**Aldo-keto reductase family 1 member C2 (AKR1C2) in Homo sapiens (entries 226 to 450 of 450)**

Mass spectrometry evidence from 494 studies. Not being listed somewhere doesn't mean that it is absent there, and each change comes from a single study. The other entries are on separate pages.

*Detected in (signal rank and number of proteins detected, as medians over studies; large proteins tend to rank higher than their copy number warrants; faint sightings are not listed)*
urothelial cells | #3400 of 7500 (1 study)
pancreatic duct-like organoids | #2600 of 4200 (1 study)
HaCaT cells (Homo sapiens with Human alphaherpesvirus 1) | #3000 of 5800 (1 study)
synovial membrane | #3400 of 7000 (1 study)
pancreatic neuroendocrine neoplasm | #3400 of 7000 (1 study)
left ventricle | #3100 of 5600 (4 studies, 2300 to 4200)
OECM-1 cells | #3400 of 6700 (1 study)
urothelial cells (Homo sapiens with BK polyomavirus) | #3600 of 7500 (1 study)
THP-1 macrophages (Homo sapiens with Vaccinia virus) | #3500 of 7200 (1 study)
interventricular septum | #3100 of 5400 (1 study)
fibroblasts (Homo sapiens with Murine respirovirus) | #3600 of 7300 (1 study)
THP-1 macrophages | #3600 of 7100 (1 study)
HEK293 cells | #4100 of 9500 (2 studies, 1600 to 6700)
LNCaP cells | #3400 of 6400 (2 studies, 1900 to 4900)
ovarian tumor | #4000 of 8900 (1 study)
pancreatic stroma | #3100 of 5300 (1 study)
NCI-H292 cells | #3300 of 6000 (1 study)
colon goblet cells | #3600 of 6800 (1 study)
medulloblastoma | #4000 of 8200 (1 study)
bone marrow mesenchymal stem cells | #3300 of 5500 (2 studies, 2100 to 4500)
medulloblastoma tumor | #4000 of 8300 (1 study)
heart | #2900 of 4200 (1 study)
gastric cancer cell lines | #3900 of 7500 (1 study)
osteoblasts | #3800 of 7100 (1 study)
Ewing sarcoma xenograft tumors (Homo sapiens with Mus musculus) | #3400 of 5600 (1 study)
Huh7 xenograft tumor (Homo sapiens with Mus musculus) | #3000 of 4400 (1 study)
substantia nigra | #3300 of 5200 (1 study)
pelvis bone marrow | #3400 of 5500 (1 study)
bone marrow mesenchymal stromal cells | #3600 of 5800 (1 study)
MAST109 cells | #4500 of 8700 (1 study)
colorectal tumor | #4900 of 10000 (1 study)
exocrine pancreas parenchyma | #3800 of 5900 (1 study)
kidney cortex | #3900 of 6200 (1 study)
EGI-1 cells | #3800 of 5800 (1 study)
cervical squamous cell carcinoma cells | #4100 of 6300 (1 study)
prostate cancer cells | #5100 of 9600 (1 study)
cancer cell lines | #4300 of 6600 (1 study)
PSN1 cells | #5200 of 8900 (1 study)
hepatic stellate cells | #4400 of 6400 (1 study)
colon organoids | #4800 of 7500 (1 study)
prefrontal cortex | #5400 of 8500 (1 study)
placenta barrier model | #4900 of 7000 (1 study)

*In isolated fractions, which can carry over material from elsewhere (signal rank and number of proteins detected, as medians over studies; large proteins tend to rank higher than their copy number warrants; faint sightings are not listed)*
A549 cells, cytosol (Homo sapiens with Influenza A virus) | #7 of 240 (1 study)
A549 cells, cytosol | #8 of 210 (1 study)
nasal epithelial cells, mucus | #140 of 4000 (1 study)
liver, RIPA-soluble fraction | #120 of 2200 (1 study)
breast adipose tissue, extracellular vesicles | #120 of 2300 (1 study)
HepaRG cells, culture medium | #44 of 260 (1 study)
liver, RIPA-insoluble fraction | #110 of 1600 (1 study)
bronchial epithelial cells, mucus | #180 of 4000 (1 study)
T98G cells, culture medium | #65 of 450 (1 study)
primary hepatocytes, culture medium | #91 of 870 (1 study)
MIHA cells, extracellular vesicles | #150 of 1800 (1 study)
gastric mucus, mucus | #180 of 970 (1 study)
BxPC-3 cells, extracellular vesicles (Homo sapiens with Rattus norvegicus) | #200 of 960 (1 study)
LN-18 cells, culture medium | #150 of 510 (1 study)
liver, S9 fraction | #200 of 850 (1 study)
aorta, anion exchange late peak | #300 of 1200 (1 study)
aorta, whole extract | #320 of 1200 (1 study)
MHCC97L cells, extracellular vesicles | #350 of 1500 (1 study)
A549 cells, late endosomes (Homo sapiens with Influenza A virus) | #810 of 7200 (1 study)
A549 cells, early endosomes (Homo sapiens with Influenza A virus) | #880 of 7400 (1 study)
HNSCC cell lines, culture medium | #590 of 3000 (1 study)
MHCCLM3 cells, extracellular vesicles | #440 of 1500 (1 study)
adipocytes, culture medium | #470 of 1600 (1 study)
Caco-2 cells, culture medium | #540 of 2000 (1 study)
colorectal cancer organoids, culture medium | #790 of 3700 (1 study)
brain white matter, myelin | #920 of 4600 (1 study)
BxPC-3 cells, extracellular vesicles | #840 of 3600 (2 studies, 190 to 1500)
engineered vascular tissue, ECM-enriched extract (guanidine) | #1400 of 7800 (1 study)
foreskin fibroblasts, cytoplasm | #1200 of 5900 (1 study)
fibroblasts, cytosol (Homo sapiens with Murine respirovirus) | #1200 of 5900 (1 study)
fibroblasts, cytosol | #1300 of 6100 (1 study)
engineered vascular tissue, soluble extract | #1700 of 8100 (1 study)
retina, lysis buffer extract | #1300 of 4400 (1 study)

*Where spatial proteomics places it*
cytoplasm | MRC-5 cells, fibroblasts, liver
dense cytosol | MRC-5 cells, fibroblasts
cytosol | HFFF2 cells, SGBS adipocytes, A549 cells

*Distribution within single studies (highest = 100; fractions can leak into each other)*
esophagus cancer cell lines 100, pleura cancer cell lines 65, kidney cancer cell lines 52, lung cancer cell lines 49, down to stomach cancer cell lines 15
MCF7 cells 100, HCC1937 cells 62, HCC70 cells 57, HCC1954 cells 40, down to SK-BR-3 cells 28
HCC38 cells 100, MCF7 cells 51, CAL-51 cells 36, SUM149PT cells 32, down to MDA-MB-157 cells 14
MDA-MB-468 cells 100, SUM185PE cells 50, MDA-MB-231 cells 24, HCC1937 cells 24, down to HCC1599 cells 17
hepatocytes 100, hepatic stellate cells 1, Kupffer cells 1, liver sinusoidal endothelial cells 1
Caki-2 cells 100, A-498 cells 12, ACHN cells 7
SK-MEL-3 cells 100, G-361 cells 98, SK-MEL-1 cells 95, SH-4 cells 92, down to RPMI-7951 cells 17
SU.86.86 cells 100
foreskin fibroblasts 100, 2102Ep cells 5, embryonic stem cells 1
NUGC cells 100, MKN cells 12
CAL-33 cells 100, SK-N-AS cells 2, HEK293T cells 1, Jurkat cells 1
adipocytes 100, white adipose tissue 50, stromal vascular fraction 11
HuH-1 cells 100, PLC/PRF/5 cells 78, HepG2 cells 41, HuH-6 cells 6, down to PH5CH hepatocytes 1
HPAC cells 100, AsPC-1 cells 3, SW1990 cells 1
A549 cells 100, HepG2 cells 50, GAMG cells 3, K562 cells 1, down to LNCaP cells 1
HuH-1 cells 100, PLC/PRF/5 cells 78, HepG2 cells 41, Huh-6 cells 6, down to PH5CM-LTb1 cells 1
MCF10A cells 100, MDA-MB-231 cells 7, BT-549 cells 5

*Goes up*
22Rv1 prostate cancer cells vs benign RWPE-1 cells, both in MEM — human 22Rv1 prostate cancer cells vs human RWPE-1 benign prostate epithelial cells — 3x (n=3)
PTGES3 CRISPRi knockdown vs control sgRNA — human 22Rv1 prostate cancer cells expressing CRISPRi — 1.7x (n=3)
auranofin vs untreated control — human A375 melanoma cells — 5.6x (n=3)
A922500 (DGAT1 inhibitor, 72 h) vs untreated — human A375 melanoma cells — 1.5x (n=3)
gemcitabine (20 nM, 24 h) vs untreated — human A375 melanoma cells — 1.5x (n=3)
JNK-IN-8 (5 µM, 24 h) vs untreated — human A375 melanoma cells — 2.8x (n=3)
gemcitabine plus JNK-IN-8 vs gemcitabine alone — human A375 melanoma cells — 1.6x (n=3)
riboflavin-deficient vs 1 µM riboflavin medium, 96 h — human A375 melanoma cells — 2.3x (n=5)
riboflavin-deficient vs 1 µM riboflavin medium, 144 h — human A375 melanoma cells — 3.8x (n=5)
BRAF-inhibitor-resistant A375R vs parental A375, both DMSO-treated — BRAF-inhibitor-resistant human A375R melanoma cells selected with PLX4032 vs human A375 melanoma cells — 4.6x (n=4)
dexamethasone (1 µM, 48 h) vs untreated — human A549 lung adenocarcinoma cells — 1.6x (n=4)
HIV-1 and SARS-CoV-2 co-infection vs mock — primary human brain astrocytes cultured from healthy cortical tissue — 1.4x (n=3)
adipogenic differentiation (14 days) vs undifferentiated — human bone marrow-derived mesenchymal stromal cells expanded in culture — 12x (n=5)
20 µM E2 vs untreated — human BT474 breast cancer cells — 6.3x (n=4)
differentiated cells vs stem cells — differentiated epithelial cells of human colon organoids grown in vitro vs stem cells of human colon organoids grown in vitro — 2.3x (n=3)
microsatellite stable colorectal cancer vs healthy colon — newly synthesized secreted proteins in culture medium of patient-derived colon organoids — 19x (n=3)
cortical organoids (IDMA medium) vs undifferentiated iPSCs — 10-week cortical organoids differentiated from human induced pluripotent stem cells vs human induced pluripotent stem cells (UCLiOO017-A-1 line) — quantified only in IDMA organoid (n=3)
cortical organoids (BrainPhys medium) vs undifferentiated iPSCs — 10-week cortical organoids differentiated from human induced pluripotent stem cells vs human induced pluripotent stem cells (UCLiOO017-A-1 line) — quantified only in BrainPhys organoid (n=3)
conversion into adipocyte-like cells vs non-converted fibroblasts — normal human dermal fibroblasts cultured in vitro — 4.5x (n=6)
14 days of differentiation (PBS) vs undifferentiated — human neural stem cells differentiated in culture for 14 days vs human neural stem cells in culture — 4.5x (n=3)
rosiglitazone vs solvent control — adipocytes differentiated in culture from stromal vascular fraction cells of human subcutaneous adipose tissue — 25x (n=7)
3D bioreactor vs 2D plate culture, supermeres — conditioned medium of human DiFi colorectal cancer cells — quantified only in Supermere 3D (n=3)
orthochromatic stage vs polychromatophilic stage — FACS-sorted erythroid cells from in vitro differentiation of human CD34+ hematopoietic stem and progenitor cells — 1.9x (n=4)
neoplastic parenchyma vs histologically healthy acinar parenchyma — microdissected parenchymal regions of pancreas from pancreatic ductal adenocarcinoma patients — 4x (n=9)
high-irradiance red light vs dark control — human HaCaT keratinocytes — 4.2x (n=4)
IL-1β vs vehicle control — human HaCaT keratinocyte cell pellets — 1.8x (n=5)
IL-1β vs vehicle control — culture medium of human HaCaT keratinocytes — 2.3x (n=5)
gefitinib-resistant HCC827/GR vs parental HCC827 — human HCC827 lung adenocarcinoma cells — 190x (n=3)
14 days on 2D polystyrene vs day 0 — CD34-positive hematopoietic stem cells from mobilized peripheral blood of healthy donors, expanded in vitro — 4x (n=4)
14 days on 3D PDMS scaffolds vs day 0 — CD34-positive hematopoietic stem cells from mobilized peripheral blood of healthy donors, expanded in vitro — 4x (n=4)
PNPLA3-I148M vs wild-type PNPLA3, both treated with oleic acid for 16 h — human Hep3B hepatoma cells with endogenous PNPLA3 (HiBiT-tagged) — 1.9x (n=8)
HNF4A DNA-binding domain deletion vs wild type, at day 16 — immature hepatocytes (day 16 of differentiation) derived from human embryonic stem cells — 18x (n=4)
venetoclax-azacitidine resistant subline vs parental — human HL-60 acute myeloid leukemia cells — quantified only in resistant (n=4)
25 µM mitragynine (24 h) vs DMSO vehicle — human HT-29 colorectal adenocarcinoma cells — 1.6x (n=5)
10 mM FAC vs untreated — human Huh7 hepatoma cells — 1.7x (n=4)
1 mM FAC with copper vs untreated — human Huh7 hepatoma cells — 1.5x (n=4)
replicative senescent vs proliferative, both ATP-supplemented — NP-40-insoluble fraction of human IMR90 lung fibroblasts — 2x (n=4)
Inflachromene (5 days) vs untreated — proliferative early-passage human IMR90 lung fibroblasts — 11x (n=3)
DMAG-17 (3 days) vs untreated — proliferative early-passage human IMR90 lung fibroblasts — 2.6x (n=3)
serum starvation (0.01% FBS, 1 day) vs complete medium — proliferative early-passage human IMR90 lung fibroblasts — 3x (n=3)
hydrogen peroxide (2 h, lysed 24 h later) vs untreated — proliferative early-passage human IMR90 lung fibroblasts — 1.5x (n=3)
induced hepatocytes vs iPSCs, both control — induced hepatocytes differentiated from human iPSCs in culture vs human induced pluripotent stem cells — quantified only in iHep control (n=5)
day 14 of neuronal induction vs undifferentiated iPSCs — human iPSC-derived cells carrying doxycycline-inducible NGN2, cultured feeder-free — quantified only in Day 14 neurons (n=3)
day 17 of differentiation vs day 0 — human induced pluripotent stem cells differentiated into keratinocytes in culture — 2x (n=5)
day 3 of neuronal differentiation vs undifferentiated iPSCs — human KOLF2.1J iPSCs differentiated into neurons in culture — 2.2x (n=5)
day 7 of neuronal differentiation vs undifferentiated iPSCs — human KOLF2.1J iPSCs differentiated into neurons in culture — 10x (n=5)
day 10 of neuronal differentiation vs undifferentiated iPSCs — human KOLF2.1J iPSCs differentiated into neurons in culture — 7.8x (n=5)
day 14 of neuronal differentiation vs undifferentiated iPSCs — human KOLF2.1J iPSCs differentiated into neurons in culture — 9.7x (n=5); this study has 2 more such comparisons
basal-out suspension culture vs Matrigel culture, both in differentiation medium for 6 days — human jejunal enteroids derived from adult stem cells — 53x (n=4)
apical-out suspension culture vs Matrigel culture, both in differentiation medium for 6 days — human jejunal enteroids derived from adult stem cells — 65x (n=4)
hepatocellular carcinoma vs intrahepatic cholangiocarcinoma on normal liver — fresh-frozen tumour tissue from patients with liver or bile duct cancers — 15x (n=6)
compound T (48 h) vs DMSO — human LNCaP cells — 3.5x (n=3)
TGF-β1 (10 days) vs untreated — human MCF10A cells — 1.4x (n=2)
Mn2L2 vs untreated — human MCF10A breast epithelial cells — 3.5x (n=3)
Mn2L2Pt adduct vs untreated — human MCF10A breast epithelial cells — 3.5x (n=3)
hypoxia (1% O2) vs normoxia — mitochondria isolated from human MCF-7 cells — 2.6x
tamoxifen-resistant (TAMR) cells with 4-hydroxytamoxifen vs parental cells in normal medium — human MCF7 breast cancer cells — quantified only in TAMR (n=3)
TR-57 (150 nM, 48 h) vs DMSO vehicle — human MDA-MB-231 triple-negative breast cancer cells — 2.8x (n=11)
IGF1 supplementation vs none, day 8 of differentiation — primary human myotubes differentiated in culture from skeletal muscle myoblasts in serum-free medium — 2.2x (n=4)
IGF1 supplementation vs none, day 10 of differentiation — primary human myotubes differentiated in culture from skeletal muscle myoblasts in serum-free medium — 2.4x (n=4)
sotorasib (5 days) vs DMSO — human pancreatic ductal adenocarcinoma cells — 3.5x (n=3)
JWJ-01-306 (5 days) vs DMSO — human pancreatic ductal adenocarcinoma cells — 2.4x (n=3)
compound T (48 h) vs DMSO — human PC3 cells — 2.4x (n=3)
14 days of knee-brace immobilization vs baseline — vastus lateralis muscle of healthy young men — 1.7x (n=18)
8 weeks of resistance training vs before training, type II fibers — pooled type II muscle fibers from skeletal muscle of women — 1.5x (n=12)
after vs before 4 weeks of resistance training — pooled Type II muscle fibres from vastus lateralis of young men in the resistance training group — 1.8x (n=9)
acidic pH 6.4 vs pH 7.4, both in normoxia — human SW1222 colorectal cancer cells — 3.8x (n=3)
acidic pH 6.4 vs pH 7.4, both in hypoxia — human SW1222 colorectal cancer cells — 4.1x (n=3)
late-onset Alzheimer's disease vs age-matched cognitively unimpaired older controls — post-mortem middle temporal lobe grey matter from human donors — 1.5x (n=31)
FLCN-deficient vs FLCN-reconstituted — human UOK257 renal carcinoma cells — 23x (n=2)

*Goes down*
adrenocortical tumour vs normal adrenal tissue — adrenal gland tissue from children — 2.2x (n=32)
TGS1 knockdown vs control shRNA — human acute myeloid leukaemia cells — 2.6x (n=3)
SARS-CoV-2 infection vs mock, both vehicle-treated — primary normal human bronchial epithelial cells (NHBE) grown in culture — 1.6x (n=6)
BT-549 triple-negative breast cancer cells vs non-tumorigenic MCF-10A cells — human BT-549 breast cancer cells vs human MCF-10A breast epithelial cells — 20x (n=9)
ancestral SARS-CoV-2 (3 days) vs not infected — human Calu-3 lung adenocarcinoma cells — 1.5x (n=3)
alpha variant SARS-CoV-2 (3 days) vs not infected — human Calu-3 lung adenocarcinoma cells — 1.5x (n=3)
active eosinophilic esophagitis vs controls without active disease — esophageal biopsies from people — 2.7x (n=15)
serum-free substitute vs fetal bovine serum at seeding, 1 week culture — 3D spheroids of primary human hepatocytes — 2.4x (n=4)
serum-free substitute vs fetal bovine serum at seeding, 2 weeks culture — 3D spheroids of primary human hepatocytes — 1.7x (n=4)
serum-free substitute vs fetal bovine serum at seeding, 3 weeks culture — 3D spheroids of primary human hepatocytes — 1.7x (n=4)
CD44 siRNA knockdown vs control — human Hs578T breast cancer cells — 1.6x (n=3)
replicative senescent vs proliferative cells — human IMR90 lung fibroblasts — 1.6x (n=4)
iPSC 201B7 vs parental dermal fibroblasts — human induced pluripotent stem cells 201B7 vs human dermal fibroblasts HDF1388 in culture — 260x (n=3)
lymphocyte-rich hepatocellular carcinoma vs adjacent normal tissue — formalin-fixed paraffin-embedded liver tissue from patients with hepatocellular carcinoma — 1.6x (n=13)
severe alcohol-related hepatitis vs healthy liver — RIPA-soluble protein fraction of human liver tissue — 2.2x (n=11)
alcohol-related cirrhosis vs healthy liver — RIPA-soluble protein fraction of human liver tissue — 1.7x (n=11)
autoimmune hepatitis vs metabolic dysfunction-associated steatotic liver disease — liver tissue of adults — 1.6x (n=15)
LNCaP prostate cancer cells vs benign RWPE-1 cells, both in MEM — human LNCaP prostate cancer cells vs human RWPE-1 benign prostate epithelial cells — quantified only in RWPE-1 MEM (n=3)
large cell neuroendocrine carcinoma vs adenocarcinoma — early-stage non-small cell lung cancer tumours — 1.9x (n=10)
TGF-β1 vs untreated — conditioned medium of human LX-2 hepatic stellate cell line — 1.7x (n=4)
transformed M1B26 cells vs MCF10A cells — FACS-sorted green-labelled human M1B26 cells (transformed MCF10A derivative) vs FACS-sorted red-labelled human MCF10A breast epithelial cells — 3.5x (n=5)
miR-200c knockout vs wild type, both treated with 5 µM doxorubicin for 6 h — human MCF7 breast cancer cells — 2x (n=3)
ruxolitinib vs untreated, both in hypoxia (1% O2) — mitochondria isolated from human MCF-7 cells — 5x
MDA-MB-231 triple-negative breast cancer cells vs non-tumorigenic MCF-10A cells — human MDA-MB-231 breast cancer cells vs human MCF-10A breast epithelial cells — 14x (n=9)
PC3 prostate cancer cells vs benign RWPE-1 cells, both in MEM — human PC3 prostate cancer cells vs human RWPE-1 benign prostate epithelial cells — quantified only in RWPE-1 MEM (n=3)
fragile X syndrome vs control — neurons differentiated from human pluripotent stem cells — 1.8x (n=4)
10 µM TBBPA vs DMSO (8 days) — in vitro differentiated human SGBS adipocytes — 1.8x (n=4)
2 days after wounding vs 1 day after wounding — full-thickness skin biopsies from leg wounds of healthy older adults — 1.3x (n=14)
7 days after wounding vs 1 day after wounding — full-thickness skin biopsies from leg wounds of healthy older adults — 1.4x (n=14)
500 nM decitabine vs untreated — human SKOV3-IP1 ovarian cancer cells — 5x (n=3)
PRDX6 knockout vs wild type — human SNU475 hepatocarcinoma cells — 1.6x (n=4)
periprosthetic joint infection vs non-infectious arthroplasty failure — sonicate fluid from arthroplasty components removed at revision surgery from people — 2.6x (n=24)
MZ1-resistant vs parental — human SUM159 breast cancer cells — 8.1x (n=4)

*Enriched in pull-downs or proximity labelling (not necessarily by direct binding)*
HA-SARS-CoV-2 ORF3 pull-down vs control pull-down — anti-HA pull-downs from human A549 cells expressing HA-tagged viral proteins — 3.5x (n=4)
HA-SARS-CoV ORF3b pull-down vs control pull-down — anti-HA pull-downs from human A549 cells expressing HA-tagged viral proteins — 2.6x (n=4)
NCAP-GFP-His pull-down vs GFP-His alone, both untreated — anti-His pull-downs from human A549 lung carcinoma cells transfected with GFP-His-tagged constructs — 3.6x (n=3)
V5-MX2 pull-down vs V5-EGFP pull-down, both after IFNα — anti-V5 pull-downs from human A549 cells expressing doxycycline-induced V5-tagged proteins — quantified only in MX2 IFN (n=3)
PLIN1-APEX2 labeling vs negative control without H2O2, both with forskolin — neutravidin pull-downs of biotinylated proteins from human adipocytes differentiated in culture from adipose-derived progenitor cells — 2.5x (n=3)
1 µM XO44 probe vs no probe (DMSO only) — XO44 probe pull-downs from human MV4-11 cells — quantified only in Probe only (n=2)
endocytosed biotinylated capture vs control capture, normoxia — streptavidin pull-downs from human U87MG glioma cells — 9.2x (n=3)
endocytosed biotinylated capture vs control capture, hypoxia — streptavidin pull-downs from human U87MG glioma cells — quantified only in Endocytosed hypoxia (n=3)

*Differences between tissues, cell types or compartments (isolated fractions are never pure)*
embryonal carcinoma cells vs foreskin fibroblasts — Homo sapiens — 17x lower (n=3)
primary adipocytes vs stromal vascular fraction — Homo sapiens — 8.8x higher (n=7)
cultured fibroblasts vs cultured keratinocytes — Homo sapiens — quantified only in fibroblasts (n=5)
supermeres vs extracellular vesicle pellet, 3D culture — conditioned medium of human DiFi colorectal cancer cells — quantified only in Supermere 3D (n=3)
embryonic stem cells vs foreskin fibroblasts — Homo sapiens — 180x lower (n=3)
hepatic stellate cells vs hepatocytes — Homo sapiens — 47x lower (n=3)
HepG2 cells vs PH5CH hepatocytes — Homo sapiens — 71x higher (n=3)
Huh-7 Lunet hepatoma cells vs HEK293 cells — Homo sapiens — quantified only in Huh-7 Lunet (n=4)
liver sinusoidal endothelial cells vs hepatocytes — Homo sapiens — 100x lower (n=3)
MCF-7 vs HEK293 cells — Homo sapiens — 170x higher (n=3)
SCC-25 cells vs HSC-6 cells — Homo sapiens — 73x higher (n=3)
type II vs type I fibers, before training — Homo sapiens skeletal muscle — 1.9x lower (n=12)
type II vs type I fibers, before training — Homo sapiens skeletal muscle — 1.8x lower (n=12)
fibroblast-like synoviocytes vs mesenchymal stromal cells — Homo sapiens — 16x higher (n=5)
type 2 vs type 1 fibres, before training — Homo sapiens — 1.9x lower (n=4)
visceral vs subcutaneous adipose tissue — Homo sapiens — 1.6x lower (n=32)
whole adipose tissue vs stromal vascular fraction — Homo sapiens — 4.6x higher (n=7)

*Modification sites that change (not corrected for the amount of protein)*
K161 ubiquitination (GlyGly-Lys) (P52895): SARS-CoV-2 infection (24 h) vs mock — human A549-ACE2 cells — 9x higher (n=4)
T289 phosphorylation (P52895): 2 µM rosiglitazone vs solvent control — differentiated human SGBS adipocytes at day 12 — quantified only in rosiglitazone (n=4)